== Canis lupus S100A10 (S_100 domain-containing protein) ==

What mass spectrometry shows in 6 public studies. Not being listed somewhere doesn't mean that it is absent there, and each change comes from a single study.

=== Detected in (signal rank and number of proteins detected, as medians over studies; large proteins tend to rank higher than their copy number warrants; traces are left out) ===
• endothelial colony-forming cells: #24 of 7200 (1 study)

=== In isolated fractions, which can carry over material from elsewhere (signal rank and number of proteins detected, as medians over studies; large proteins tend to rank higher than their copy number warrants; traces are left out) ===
• ileum, mucus: #180 of 3100 (1 study)
• proximal colon, mucus: #190 of 3200 (1 study)
• dog uterine stromal cells, extracellular vesicles: #170 of 2200 (1 study)
• distal colon, mucus: #240 of 3600 (1 study)
• MDCK cells, extracellular vesicles: #97 of 570 (1 study)
• jejunum, mucus: #280 of 3500 (1 study)
• duodenum, mucus: #290 of 3300 (1 study)
• cerebrospinal fluid, extracellular vesicles: #290 of 1300 (1 study)

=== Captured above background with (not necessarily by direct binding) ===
• Pals1-APEX2-EGFP (0 min) vs NES-APEX2 control, in streptavidin pull-downs of APEX2 proximity-labelled proteins from MDCK-II cells: 2.6× (n=4)

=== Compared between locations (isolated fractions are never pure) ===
• SEC fraction 3 (EV-enriched) vs intact CSF, in pooled cerebrospinal fluid from dogs: quantified only in SEC fraction 3 (n=3)
• SEC fraction 3 vs SEC fraction 5, in pooled cerebrospinal fluid from dogs: quantified only in SEC fraction 3 (n=3)